# VPS26, retromer complex component B (VPS26B), Macaca mulatta

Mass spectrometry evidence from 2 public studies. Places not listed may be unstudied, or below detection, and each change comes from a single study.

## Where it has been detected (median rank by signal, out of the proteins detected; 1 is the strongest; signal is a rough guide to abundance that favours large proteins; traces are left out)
- superior temporal gyrus	no. 990 of 6000 (1 study)
- frontal pole	no. 1100 of 6000 (1 study)
- hypothalamus	no. 1200 of 6100 (1 study)
- supramarginal gyrus	no. 1200 of 6200 (1 study)
- hippocampus	no. 1500 of 5800 (1 study)
- entorhinal cortex	no. 820 of 1300 (1 study)
- adrenal gland	no. 2300 of 7100 (1 study)
- thymus	no. 2600 of 6800 (1 study)
- pituitary gland	no. 2800 of 7200 (1 study)
- fallopian tube	no. 2700 of 6400 (1 study)
- femoral vein	no. 2100 of 3300 (1 study)
- lung	no. 2900 of 6200 (1 study)
- kidney	no. 2800 of 5900 (1 study)
- pancreas	no. 2700 of 5300 (1 study)
- ileocecum	no. 3000 of 5300 (1 study)
- cecum	no. 3400 of 6500 (1 study)
- duodenum	no. 3300 of 5900 (1 study)
- carotid artery	no. 2900 of 4500 (1 study)
- spleen	no. 3500 of 6400 (1 study)
- thyroid gland	no. 3100 of 5000 (1 study)
- aortic arch	no. 3200 of 4800 (1 study)
- liver	no. 3400 of 4900 (1 study)
- stomach	no. 4400 of 6600 (1 study)